Dmel\CG15717 CG15717-PA, Drosophila melanogaster

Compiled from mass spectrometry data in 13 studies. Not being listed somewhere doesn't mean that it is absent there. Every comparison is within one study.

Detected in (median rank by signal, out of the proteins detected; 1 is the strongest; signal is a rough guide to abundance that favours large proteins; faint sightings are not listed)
• larva: no. 1400 of 5100 (2 studies, 670 to 2100)
• prepupa: no. 1800 of 6900 (1 study)
• embryo: no. 850 of 1600 (1 study)
• S2R+ cells: no. 1500 of 4200 (1 study)
• S2 cells: no. 940 of 1400 (1 study)
• flight muscle: no. 1300 of 2200 (1 study)
• head: no. 2300 of 5300 (3 studies, 2000 to 3000)
• testis: no. 2700 of 5700 (1 study)

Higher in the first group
• dissected guts of adult male Drosophila melanogaster; P. entomophila infection (16 h) vs uninfected: 1.5-fold (n=5)
• dissected guts of adult female Drosophila melanogaster; P. entomophila infection (16 h) vs uninfected: 1.8-fold (n=5)

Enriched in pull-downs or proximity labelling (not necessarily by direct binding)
• NeutrAvidin pull-downs of biotinylated proteins from fat body of Drosophila melanogaster larvae 6 h after wing imaginal disc ablation; Golgi Mgat2-TurboID vs lacZ without TurboID: 2.3-fold (n=3)
• NeutrAvidin pull-downs of biotinylated proteins from fat body of Drosophila melanogaster larvae 6 h after wing imaginal disc ablation; cytosolic V5-TurboID vs lacZ without TurboID: 17-fold (n=3)
• NeutrAvidin pull-downs of biotinylated proteins from fat body of Drosophila melanogaster larvae 0 h after wing imaginal disc ablation; cytosolic V5-TurboID vs lacZ without TurboID: 22-fold (n=3)
• NeutrAvidin pull-downs of biotinylated proteins from fat body of non-ablated Drosophila melanogaster larvae, sampled at the 0 h time point; Golgi Mgat2-TurboID vs lacZ without TurboID: 5.1-fold (n=3); this study has 2 more such comparisons
• biotinylated proteins pulled down from larval hemolymph of Drosophila melanogaster expressing a biotin ligase in the fat body; Golgi Mgat2-TurboID vs lacZ control without TurboID: 10-fold (n=3)
• biotinylated proteins pulled down from larval hemolymph of Drosophila melanogaster expressing a biotin ligase in the fat body; ER BirA*G3-ER vs lacZ control without TurboID: 8.6-fold (n=3)
• streptavidin pull-downs from testes lysates of Drosophila expressing GFP nanobody-TurboID; Cmb:GFP with GFP nanobody-TurboID vs flies without Cmb:GFP: 2.4-fold (n=3)